## Homo sapiens TBC1D1 (TBC1 domain family member 1)

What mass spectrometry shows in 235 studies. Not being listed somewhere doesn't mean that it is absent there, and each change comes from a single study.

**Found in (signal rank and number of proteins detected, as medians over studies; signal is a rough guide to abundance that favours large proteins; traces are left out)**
- OCI-Ly1 cells [#1300 of 7900 (1 study)]
- SiHa cells [#680 of 1400 (1 study)]
- testis [#820 of 2000 (1 study)]
- iPSC-derived retinal pigment epithelium [#1900 of 7600 (1 study)]
- NALM-6 cells [#2100 of 8100 (1 study)]
- SEM cells [#2200 of 8100 (1 study)]
- germinal vesicle oocytes [#2000 of 6000 (1 study)]
- SKM-1 cells [#2000 of 6000 (1 study)]
- MOLT-4 cells [#1900 of 5600 (2 studies, 1500 to 2300)]
- MCF7 and T47D cells [#2300 of 7400 (1 study)]
- T-REx-293 cells [#2500 of 8900 (1 study)]
- U937 cells [#2200 of 6800 (2 studies, 2000 to 2400)]
- OPM-2 cells [#2400 of 8100 (1 study)]
- 2-cell embryo [#2100 of 6100 (1 study)]
- THP-1 macrophages (Homo sapiens with Vaccinia virus) [#2400 of 7200 (1 study)]
- iPSC-derived microglia [#2400 of 6700 (2 studies, 1700 to 3100)]
- Panc 10.05 cells [#2200 of 5500 (1 study)]
- MDA-MB-468 cells [#2900 of 8800 (2 studies, 2500 to 3200)]
- THP-1 macrophages [#2300 of 5500 (3 studies, 1200 to 3500)]
- blood neutrophils [#2000 of 4000 (5 studies, 1000 to 2400)]
- U2OS cells [#2800 of 7400 (9 studies, middle half 2600 to 2800)]
- skeletal muscle fibers [#1800 of 3200 (1 study)]
- hCMEC/D3 cells [#1800 of 3200 (1 study)]
- QBI-293 cells [#2700 of 7000 (1 study)]
- Burkitt lymphoma tumor [#2300 of 4900 (1 study)]
- embryonic stem cells [#3100 of 8900 (1 study)]
- NB4 cells [#2100 of 3800 (1 study)]
- naive T cells [#2400 of 5400 (1 study)]
- KM12SM cells [#2700 of 6700 (1 study)]
- blastocyst [#2600 of 5800 (1 study)]
- U1 cells (Homo sapiens with Human immunodeficiency virus 1) [#2800 of 6400 (1 study)]
- prefrontal cortex [#3200 of 8500 (1 study)]
- neutrophils [#2200 of 3900 (2 studies, 1800 to 2500)]
- H1299 cells [#2700 of 5900 (2 studies, 1300 to 4100)]
- tumor [#2700 of 6200 (1 study)]
- chronic lymphocytic leukemia cells [#2100 of 3400 (2 studies, 2000 to 2100)]
- CA1 region of hippocampus [#2600 of 5300 (1 study)]
- BT-20 cells [#3200 of 8100 (1 study)]
- left atrium [#2600 of 5300 (1 study)]
- Ramos cells [#2700 of 5500 (4 studies, 2000 to 2900)]
- adrenal gland [#2700 of 5600 (2 studies, 2000 to 3500)]
- heart left ventricle [#3000 of 6800 (2 studies, 2300 to 3800)]
- retinal pigment epithelium [#3200 of 7100 (1 study)]
- embryoid bodies [#3700 of 9500 (1 study)]
- right atrium [#2800 of 5200 (2 studies, 2500 to 3000)]
- MM.1S cells [#3200 of 7000 (3 studies, 2000 to 3400)]
- memory T cells [#2900 of 5500 (1 study)]
- monocytes [#2400 of 3900 (1 study)]
- PL-21 cells [#2900 of 5700 (1 study)]
- dentate gyrus [#2700 of 4900 (1 study)]
- mature monocyte-derived dendritic cells (Homo sapiens with human herpesvirus 2) [#2400 of 3800 (1 study)]
- CD34+ hematopoietic stem/progenitor cells [#3300 of 7000 (1 study)]
- pancreas [#2900 of 5500 (2 studies, 2500 to 3400)]
- foreskin fibroblasts [#3700 of 8800 (1 study)]
- Ewing sarcoma cells [#3400 of 7300 (1 study)]
- mammary xenograft tumor (Homo sapiens with Mus musculus) [#3600 of 8300 (1 study)]
- enteroids [#3200 of 6300 (1 study)]
- mature monocyte-derived dendritic cells [#2500 of 3800 (1 study)]
- Jurkat cells [#3400 of 7200 (8 studies, middle half 2900 to 4300)]
- peripheral blood mononuclear cells [#3200 of 6100 (4 studies, 1500 to 3800)]
- OCI-AML2 cells [#3200 of 6100 (1 study)]
- occipital artery [#2700 of 4200 (1 study)]
- left ventricle [#3200 of 6100 (2 studies, 3000 to 3500)]
- myocardium [#3200 of 6000 (1 study)]
- glioblastoma cells [#4000 of 8700 (2 studies, 2600 to 5400)]
- THP-1 cells [#2900 of 4400 (5 studies, 420 to 4200)]
- monocyte-derived mature dendritic cells [#2700 of 3900 (1 study)]
- PANC-1 cells [#4000 of 8600 (1 study)]
- kidney [#2900 of 4500 (3 studies, 2500 to 4000)]
- KM12C cells [#3500 of 6800 (1 study)]
- exocrine pancreas [#3500 of 6700 (1 study)]
- RH36 cells [#2900 of 4300 (1 study)]
- osteosarcoma cells [#3700 of 7100 (1 study)]
- monocyte-derived macrophages [#3400 of 5900 (3 studies, 2600 to 3600)]
- A549 cells [#4300 of 9400 (2 studies, 4000 to 4700)]
- JJN-3 cells [#4100 of 8400 (1 study)]
- colorectal tumor [#4000 of 8000 (2 studies, 2900 to 5200)]
- temporal artery [#2900 of 4200 (1 study)]
- OCI-AML5 cells [#3500 of 5900 (1 study)]
- NCI-H660 cells [#4400 of 9500 (1 study)]
- hippocampus [#3200 of 5000 (2 studies, 3200 to 3300)]
- hTERT RPE-1 cells [#4100 of 7800 (2 studies, 3800 to 4300)]
- cultured breast cell line [#3800 of 6900 (1 study)]
- sperm [#3800 of 6800 (2 studies, 2700 to 4900)]
- CD4+CCR6+ T cells [#3300 of 5000 (1 study)]
- HEK293T cells [#4600 of 9800 (2 studies, 3800 to 5400)]
- pancreatic tumor [#4200 of 8200 (2 studies, 3700 to 4700)]
- LS180 cells [#4900 of 11000 (1 study)]
- HAP1 cells [#4400 of 8600 (3 studies, 4100 to 6300)]
- KCNR cells [#4400 of 8700 (1 study)]
- KBM-7 cells [#4100 of 7500 (1 study)]
- U251 cells [#3500 of 5400 (1 study)]
- LNCaP cells [#4100 of 7400 (2 studies, 4100 to 4200)]
- RS4;11 cells [#3700 of 5800 (1 study)]
- prostate cancer cells [#4400 of 8400 (2 studies, 4300 to 4600)]
- bone marrow plasma cells [#3700 of 5900 (1 study)]
- LNCaP AI cells [#4000 of 6700 (1 study)]
- RKO cells [#4100 of 7100 (4 studies, 3400 to 4500)]
- MCF-7 cells [#4000 of 6900 (11 studies, middle half 3000 to 4600)]
- intestinal epithelial cell monolayers [#3600 of 5500 (1 study)]
- K562 cells [#4500 of 8100 (1 study)]
- SK-MEL-28 cells [#5200 of 11000 (1 study)]
- T-ALL cells [#4300 of 7500 (1 study)]
- MAST109 cells [#4700 of 8700 (1 study)]
- thoracic aorta [#4200 of 6800 (1 study)]
- NCI-H929 cells [#4700 of 8500 (1 study)]
- T47D cells [#4200 of 6900 (1 study)]
- bone marrow mesenchymal stem cells [#4300 of 7100 (1 study)]
- Mast97 cells [#4800 of 8700 (1 study)]
- osteoblasts [#4300 of 7100 (1 study)]
- HT-29 cells [#5100 of 9400 (2 studies, 4400 to 5700)]
- kidney tubular epithelial cells [#5000 of 9200 (1 study)]
- Huh7 cells [#5000 of 9000 (2 studies, 4400 to 5500)]
- HEK293 cells [#5000 of 9200 (3 studies, 4300 to 6000)]
- kidney cortex [#4200 of 6200 (1 study)]
- HCT116 cells [#4700 of 7700 (4 studies, 3600 to 5400)]
- SH-SY5Y cells [#5200 of 9400 (3 studies, 4500 to 6400)]
- HEK293 Flp-In cells [#4900 of 8400 (1 study)]
- brain [#4300 of 6300 (1 study)]
- MFM223 and MDA-MB-231 cells [#4600 of 6900 (1 study)]
- giant cell tumor of bone cells [#4600 of 7000 (1 study)]
- CD8+ CAR-T cells [#4400 of 6400 (1 study)]
- MDA-MB-231 cells [#5400 of 9400 (3 studies, 4800 to 6200)]
- ovarian tumor [#4800 of 7700 (2 studies, 4300 to 5400)]
- TEX cells [#4600 of 6800 (1 study)]
- IMR-90 cells [#4800 of 7500 (1 study)]
- LP-1 cells [#5100 of 8100 (1 study)]
- mesangial cells [#4600 of 6800 (1 study)]
- induced pluripotent stem cells [#5300 of 8800 (4 studies, 3700 to 5800)]
- SNU-C5 cells (Homo sapiens with Escherichia coli) [#5400 of 9100 (1 study)]
- medulloblastoma [#4800 of 7200 (1 study)]
- mobilized peripheral blood CD34+ cells [#5200 of 8300 (1 study)]
- microglia [#4800 of 7200 (1 study)]
- SNU-C5 cells [#5100 of 8000 (1 study)]
- pancreatic islets [#4800 of 6900 (1 study)]
- SW1463 cells [#5300 of 8600 (1 study)]
- white matter [#4800 of 6900 (1 study)]
- HT-1080 cells [#5300 of 8500 (2 studies, 5100 to 5500)]
- leukemic stem/progenitor cells [#5100 of 7800 (1 study)]
- COR-L24 cells [#5400 of 8500 (1 study)]
- Flp-In 293 cells [#5200 of 7700 (1 study)]
- mesenchymal stem cells [#5100 of 7500 (1 study)]
- Flp-In T-REx 293 cells [#5500 of 8300 (1 study)]
- D283 Med cells [#5900 of 9600 (1 study)]
- ARPE-19 cells [#5700 of 8300 (1 study)]
- iPSC-derived cardiomyocytes [#6800 of 11000 (1 study)]
- lymphoma cell lines [#6200 of 9100 (1 study)]
- lentoid bodies [#6100 of 8700 (1 study)]
- 1321N1 cells [#7000 of 11000 (1 study)]

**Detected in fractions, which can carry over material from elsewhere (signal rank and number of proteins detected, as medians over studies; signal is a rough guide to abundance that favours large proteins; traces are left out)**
- angular gyrus, sarkosyl-insoluble fraction [#2000 of 7500 (1 study)]

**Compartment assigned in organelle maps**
- cytosol (UniProt gives nucleus) [NCI-H2009 cells, SGBS preadipocytes]
- nucleus [U2OS cells]

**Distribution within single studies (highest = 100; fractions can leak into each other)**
- HCC70 cells 100, MCF7 cells 86, HCC1937 cells 81, HCC1187 cells 80, down to SK-BR-3 cells 53
- BT-20 cells 100, MCF7 cells 76, HCC1143 cells 72, T47D cells 66, down to HCC1419 cells 44
- embryoid bodies 100, embryonic stem cells 55, foreskin fibroblasts 45
- SKM-1 cells 100, PL-21 cells 46, OCI-AML2 cells 40, OCI-AML5 cells 32, down to PLB-985 cells 6
- NALL-1 cells 100, Kasumi-9 cells 97, SUP-B15 cells 92, P30-OHKUBO cells 92, down to MOLT-17 cells 34
- U2OS cells 100, RPE1 cells 53, HCT116 cells 38, HEK293T cells 20
- Panc 10.05 cells 100, PANC-1 cells 2, HPAC cells 2
- NOMO-1 cells 100, K562 cells 15, MOLM-16 cells 12

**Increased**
- IFN-beta deltaS13 10x vs mock — human A549 lung epithelial cells carrying an ISG15-promoter Renilla reporter (AIR cells) — 2.5-fold (n=3)
- osteogenic induction for 14 days vs growth medium (day 0), control shRNA cells — human ASC/TERT1 adipose-derived mesenchymal stem cells carrying a control shRNA vector — 5.2-fold (n=3)
- interferon gamma vs untreated — cultured human brain endothelial cells — 2.4-fold (n=3)
- triple-negative breast tumor vs matched adjacent non-tumor tissue — surgically resected breast tissue from patients with triple-negative breast cancer — 1.6-fold (n=9)
- alpha variant SARS-CoV-2 (7 days) vs not infected — human Calu-3 lung adenocarcinoma cells — 1.3-fold (n=3)
- 100 U interferon-beta vs vehicle at time point 7 — primary human CD4 T cells — 1.5-fold (n=4)
- 1000 U interferon-beta vs vehicle at time point 7 — primary human CD4 T cells — 1.6-fold (n=4)
- embryoid body differentiation vs undifferentiated stem cells — embryoid bodies differentiated from human HS980 embryonic stem cells vs human HS980 embryonic stem cells — 1.8-fold (n=3)
- interferon gamma vs untreated — cultured human umbilical vein endothelial cells — 2-fold (n=3)
- iPSC 201B7 vs parental dermal fibroblasts — human induced pluripotent stem cells 201B7 vs human dermal fibroblasts HDF1388 in culture — quantified only in iPSC (n=3)
- differentiation day 3 (72 h) vs proliferating myoblasts (day -1) — immortalized human KM155C25 skeletal muscle satellite cells — 1.5-fold (n=3)
- differentiation day 4 (96 h) vs proliferating myoblasts (day -1) — immortalized human KM155C25 skeletal muscle satellite cells — 2-fold (n=3)
- 10 nM R1881 vs ethanol vehicle — human LNCaP cells grown in charcoal-stripped serum medium — 2.3-fold (n=3)
- long-term estrogen-deprived (LTED) vs parental, both serum-starved and unstimulated — human MCF7 breast cancer cells — 1.8-fold (n=3)
- tamoxifen-resistant (TAMR) vs parental, both serum-starved and unstimulated — human MCF7 breast cancer cells — 2-fold (n=3)
- long-term estrogen-deprived (LTED) cells in their own estrogen-free medium vs parental cells in normal medium — human MCF7 breast cancer cells — 1.6-fold (n=3)
- tamoxifen-resistant (TAMR) cells with 4-hydroxytamoxifen vs parental cells in normal medium — human MCF7 breast cancer cells — 2-fold (n=3)
- long-term estrogen deprivation vs parental regular medium — human MCF7 breast cancer cells — 1.8-fold (n=3)
- IGF1 supplementation vs none, day 7 of differentiation — primary human myotubes differentiated in culture from skeletal muscle myoblasts in serum-free medium — 3.1-fold (n=4)
- IGF1 supplementation vs none, day 10 of differentiation — primary human myotubes differentiated in culture from skeletal muscle myoblasts in serum-free medium — quantified only in +IGF1 day 10 (n=4)
- day 10 vs day 1 of differentiation, with IGF1 — primary human myotubes differentiated in culture from skeletal muscle myoblasts in serum-free medium — quantified only in +IGF1 day 10 (n=4)
- 10 µM TBBPS vs DMSO (8 days) — in vitro differentiated human SGBS adipocytes — 2.7-fold (n=4)
- 10 µM TCBPS vs DMSO (8 days) — in vitro differentiated human SGBS adipocytes — 2.5-fold (n=4)
- differentiated vs undifferentiated, wild type — human SH-SY5Y neuroblastoma cells — 8.2-fold (n=3)
- differentiation for 10 days vs undifferentiated, wild type — human SH-SY5Y neuroblastoma cells — 1.8-fold (n=3)
- day 60 vs day 40 — intact dorsal forebrain-enriched telencephalic organoids grown from human H9 embryonic stem cells — 1.3-fold (n=3)
- 2% DMSO vs N2B27 medium without DMSO — human naive pluripotent stem cells differentiated in 2D culture toward trophectoderm — 1.8-fold

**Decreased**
- 22Rv1 prostate cancer cells vs benign RWPE-1 cells, both in MEM — human 22Rv1 prostate cancer cells vs human RWPE-1 benign prostate epithelial cells — 3.4-fold (n=3)
- CR-1-31-B (10 nM, 36 h) vs DMSO — human A375 melanoma cells — 1.8-fold (n=4)
- BRAF-inhibitor-resistant A375R vs parental A375, both DMSO-treated — BRAF-inhibitor-resistant human A375R melanoma cells selected with PLX4032 vs human A375 melanoma cells — quantified only in A375 DMSO (n=4)
- EBV infection (2 days) vs uninfected — primary B cells isolated from human peripheral blood and cultured — 1.6-fold (n=3)
- EBV infection (4 days) vs uninfected — primary B cells isolated from human peripheral blood and cultured — 1.7-fold (n=3)
- EBV infection (7 days) vs uninfected — primary B cells isolated from human peripheral blood and cultured — 1.8-fold (n=3)
- EBV infection (14 days) vs uninfected — primary B cells isolated from human peripheral blood and cultured — 2-fold (n=3)
- EBV infection (28 days) vs uninfected — primary B cells isolated from human peripheral blood and cultured — 2.3-fold (n=3)
- 96 h after BCR stimulation vs before stimulation — primary chronic lymphocytic leukemia B cells from peripheral blood of patients, cultured ex vivo — 1.9-fold (n=6)
- invasive carcinoma vs FOXJ1-negative epithelium — laser-microdissected epithelial cells from human fallopian tube lesions and high-grade serous carcinoma — 2.8-fold (n=6)
- AAV5 triple transfection (72 h) vs mock transfection — human FreeStyle 293-F (HEK293) suspension cells — 2.8-fold (n=3)
- hypoxia (1% O2, 1 week) vs normoxia (21% O2) — human HEK293 wild-type cells — 1.5-fold (n=3)
- serum starvation (0.01% FBS, 1 day) vs complete medium — proliferative early-passage human IMR90 lung fibroblasts — 1.5-fold (n=3)
- day 4 vs day 0 of neuronal differentiation — H9 human embryonic stem cells differentiating into induced neurons by NGN2 induction — 1.4-fold (n=2)
- day 14 of neuronal induction vs undifferentiated iPSCs — human iPSC-derived cells carrying doxycycline-inducible NGN2, cultured feeder-free — 1.6-fold (n=3)
- iPSC-derived endothelial cells (day 21) vs undifferentiated iPSCs — human iPSC-derived endothelial cells vs human induced pluripotent stem cells — 2.7-fold (n=3)
- passage 0 vs day 17 of differentiation — human induced pluripotent stem cells differentiated into keratinocytes in culture — 2.8-fold (n=5)
- day 3 of neuronal differentiation vs undifferentiated iPSCs — human KOLF2.1J iPSCs differentiated into neurons in culture — 1.5-fold (n=5)
- day 17 of differentiation vs day 0 iPSCs — human Ff-I01 iPSCs differentiated into hepatocyte-like cells in 2D culture — 2.4-fold (n=2)
- day 21 of differentiation vs day 0 iPSCs — human Ff-I01 iPSCs differentiated into hepatocyte-like cells in 2D culture — 2.1-fold (n=3)
- 100 nM crenolanib vs DMSO control — human MOLM-14 acute myeloid leukemia cells — 1.5-fold (n=3)
- crenolanib plus HPI-1 combination vs DMSO control — human MOLM-14 acute myeloid leukemia cells — 1.4-fold (n=3)
- day 8 vs day 0 of neuronal induction, 3D culture — human ReNcell neural stem cells differentiated into neurons — 1.8-fold (n=2)
- 48 h after enzymatic dissociation vs undissociated monolayer — human induced pluripotent stem cell-derived retinal pigment epithelium monolayers — 1.5-fold (n=3)
- day 90 vs day 60 — intact dorsal forebrain-enriched telencephalic organoids grown from human H9 embryonic stem cells — 1.4-fold (n=3)
- etoposide-resistant WERI-ETOR vs parental WERI-RB1 — human WERI-RB1 retinoblastoma cells — quantified only in WERI-RB1 (n=5)

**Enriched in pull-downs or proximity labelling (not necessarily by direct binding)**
- FLAG-AK2 pull-down vs empty vector pull-down, both SDA crosslinked in cells — anti-FLAG pull-downs from human 293 cells transfected with FLAG-AK2 vs anti-FLAG pull-downs from human 293 cells transfected with empty vector — 4.5-fold (n=3)
- TCL1A antibody pull-down vs IgG isotype control — immunoprecipitates from human chronic lymphocytic leukemia cells vs immunoprecipitates from human B-cell lysates — quantified only in CLL TCL1A IP (n=3)
- LNA phosphorothioate SSO pull-down vs beads alone — streptavidin bead pull-downs from lysates of differentiated human KM571 muscle cells — quantified only in LNA SSO (n=3)
- 2'MOE phosphorothioate SSO pull-down vs beads alone — streptavidin bead pull-downs from lysates of differentiated human KM571 muscle cells — quantified only in 2'MOE SSO (n=3)
- tcDNA phosphorothioate SSO pull-down vs beads alone — streptavidin bead pull-downs from lysates of differentiated human KM571 muscle cells — quantified only in tcDNA SSO (n=3)
- tcDNA TSB-C1 pull-down vs beads alone — streptavidin bead pull-downs from lysates of differentiated human KM571 muscle cells — quantified only in tcDNA TSB-C1 (n=3)
- tcDNA TSB-T3 pull-down vs beads alone — streptavidin bead pull-downs from lysates of differentiated human KM571 muscle cells — quantified only in tcDNA TSB-T3 (n=3)
- wild-type ZFP36L1-APEX2 pull-down vs GFP-APEX2 control — streptavidin pull-downs of APEX2-labelled proteins from human HEK293T cells expressing APEX2 fusion constructs — 2.2-fold (n=3)
- AATF pull-down vs normal IgG control — anti-AATF immunoprecipitates from human KMS-27 multiple myeloma cells vs anti-IgG immunoprecipitates from human KMS-27 multiple myeloma cells — quantified only in AATF IP (n=4)
- anti-TBC1D4 pull-down (basal) vs control IgG — anti-TBC1D4 immunoprecipitates from human skeletal muscle — quantified only in Basal (n=4)
- anti-TBC1D4 pull-down (insulin-stimulated) vs control IgG — anti-TBC1D4 immunoprecipitates from human skeletal muscle — quantified only in Insulin (n=4)

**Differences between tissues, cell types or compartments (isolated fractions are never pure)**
- nucleus vs cytosol, resting cells — Homo sapiens CD4+ T cells — 2.8-fold lower (n=3)
- membrane/organelle fraction vs cytosol, resting cells — Homo sapiens CD4+ T cells — 2.1-fold lower (n=3)
- islets vs exocrine tissue, non-pregnant — Homo sapiens — 1.6-fold lower (n=6)

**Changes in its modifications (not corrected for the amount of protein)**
- S209 phosphorylation (Q86TI0): 10% serum (10 min) vs untreated — human cardiac myocytes (HCM) in culture — 18-fold lower (n=4)
- S209 phosphorylation (Q86TI0): 10% serum (10 min) vs untreated — human DLD-1 cells — 17-fold lower (n=4)
- S235 phosphorylation (Q86TI0): 30 min anti-IgM stimulation vs unstimulated, both with DMSO solvent — human BL-2 Burkitt lymphoma cells — 2.1-fold higher (n=2)
- S235 phosphorylation (Q86TI0): 10% serum (10 min) vs untreated — human cardiac myocytes (HCM) in culture — 1.5-fold lower (n=4)
- S235 phosphorylation (Q86TI0): advanced heart failure vs non-failing control — left ventricle myocardium of adult humans — 3.4-fold lower (n=8)
- S237 phosphorylation (Q86TI0): 30 min anti-IgM stimulation vs unstimulated, both with DMSO solvent — human BL-2 Burkitt lymphoma cells — 1.3-fold lower (n=2)
- S237 phosphorylation (Q86TI0): tamoxifen-resistant (TAMR) vs parental, both serum-starved and unstimulated — human MCF7 breast cancer cells — 3.2-fold higher (n=3)
- S237 phosphorylation (Q86TI0): cisplatin for 24 h vs untreated, V5 control cells — human OVCAR5 ovarian cancer cells — 1.6-fold lower (n=4)
- S237 phosphorylation (Q86TI0): cisplatin for 24 h vs untreated, V5-CT45 cells — human OVCAR5 ovarian cancer cells — 2.7-fold lower (n=4)
- S237 phosphorylation (Q86TI0): USP7 inhibitor (2 h) vs untreated — human retinal pigment epithelial cells — 1.3-fold lower (n=3)
- S237 phosphorylation (Q86TI0): USP7 inhibitor (4 h) vs untreated — human retinal pigment epithelial cells — 1.4-fold lower (n=2)
- S237 phosphorylation (Q86TI0): okadaic acid vs untreated — human retinal pigment epithelial cells — 1.4-fold lower (n=3)
- S237 phosphorylation (Q86TI0): DYRK1B-SFB overexpression (doxycycline, 36 h) vs DYRK1B control line — human RPE1 epithelial cells — 1.5-fold higher (n=2)
- S237 phosphorylation (Q86TI0): MRTX1257 (72 h) vs DMSO — human SW837 colorectal cancer cells — 1.4-fold higher (n=4)
- S243 phosphorylation (Q86TI0): 30 min anti-IgM stimulation vs unstimulated, both with DMSO solvent — human BL-2 Burkitt lymphoma cells — 1.8-fold lower (n=2)
- S503 phosphorylation (Q86TI0): CRP-XL (10 µg/ml, 5 min) vs resting — washed blood platelets from healthy adult volunteers — 3.1-fold higher (n=5)
- S503 phosphorylation (Q86TI0): okadaic acid vs untreated — human retinal pigment epithelial cells — 1.9-fold higher (n=3)
- S503 phosphorylation (Q86TI0): additional 10% serum (10 min) vs untreated — human SU-DHL-4 cells — 1.8-fold lower (n=4)
- S527 phosphorylation (Q86TI0): 10% serum (10 min) vs untreated — human DLD-1 cells — 4.7-fold lower (n=4)
- S559 phosphorylation (Q86TI0): 10% serum (10 min) vs untreated — human BT-474 cells — 7.6-fold higher (n=4)
- S559 phosphorylation (Q86TI0): okadaic acid vs untreated — human retinal pigment epithelial cells — 2.2-fold higher (n=3)
- S559 phosphorylation (Q86TI0): kinase-dead DYRK1A(K188R)-SFB vs wild-type DYRK1A-SFB overexpression — human RPE-1 retinal pigment epithelial cells — 2.1-fold higher (n=4)
- S571 phosphorylation (Q86TI0): 10 µM ALGERNON (72 h) vs untreated — human U251 glioblastoma cells — 4.3-fold lower (n=4)
- S614 phosphorylation (Q86TI0): 10% serum (10 min) vs untreated — human DLD-1 cells — 4.1-fold lower (n=4)
- S614 phosphorylation (Q86TI0): 10% serum (10 min) vs untreated — human ML-1 cells — 4.8-fold lower (n=4)
- S614 phosphorylation (Q86TI0): DYRK1B-SFB overexpression (doxycycline, 36 h) vs DYRK1B control line — human RPE1 epithelial cells — 1.4-fold lower (n=2)
- S614 phosphorylation (Q86TI0): lipid-tethered Siglec-9 glycopolypeptide vs vehicle, both with LPS for 5 min — CMAS knockout THP-1 macrophages stimulated with LPS — 1.4-fold lower (n=3)
- S627 phosphorylation (Q86TI0): activation for 6 h vs unstimulated — human Jurkat T cells — 2.7-fold lower (n=3)
- S627 phosphorylation (Q86TI0): 2 µM rosiglitazone vs solvent control — differentiated human SGBS adipocytes at day 12 — 6.1-fold higher (n=4)
- S627 phosphorylation (Q86TI0): differentiated adipocytes (solvent) vs preadipocytes — differentiated human SGBS adipocytes at day 12 vs human SGBS preadipocytes — 3.7-fold lower (n=4)
- S627 phosphorylation (Q86TI0): hypertonic shock for 5 min vs untreated control — human WTC11 induced pluripotent stem cells in pluripotency medium — 4.7-fold higher (n=4)
- T505 phosphorylation (Q86TI0): 10% serum (10 min) vs untreated — human DLD-1 cells — 3.3-fold lower (n=4)
- T596 phosphorylation (Q86TI0): glucagon vs vehicle — human hepatocellular carcinoma cells, phosphopeptide-enriched — 3.4-fold higher (n=4)
- T652 phosphorylation (Q86TI0): 10% serum (10 min) vs untreated — human DLD-1 cells — 2.5-fold lower (n=4)
- T652 phosphorylation (Q86TI0): MRTX1257 (24 h) vs DMSO — human MIA PaCa-2 pancreatic cancer cells — 1.4-fold lower (n=4)